**rps8 40S ribosomal protein S8 in Xenopus tropicalis**

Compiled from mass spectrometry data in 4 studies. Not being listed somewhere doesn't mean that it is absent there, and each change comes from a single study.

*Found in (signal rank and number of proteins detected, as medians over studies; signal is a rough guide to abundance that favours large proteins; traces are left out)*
  embryo [no. 180 of 1900 (1 study)]
  toe tip [no. 320 of 2300 (1 study)]
  toe tip with claw [no. 310 of 2100 (1 study)]
  back skin [no. 310 of 2100 (1 study)]

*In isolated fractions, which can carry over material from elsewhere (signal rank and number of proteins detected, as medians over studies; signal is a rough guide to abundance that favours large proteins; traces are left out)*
  skin, stratum corneum [no. 340 of 1200 (1 study)]

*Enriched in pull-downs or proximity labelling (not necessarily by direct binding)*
  anti-HA immunoprecipitates from stage 8 Xenopus tropicalis embryos; HA-E2f1 pull-down vs control pull-down: 3x (n=2)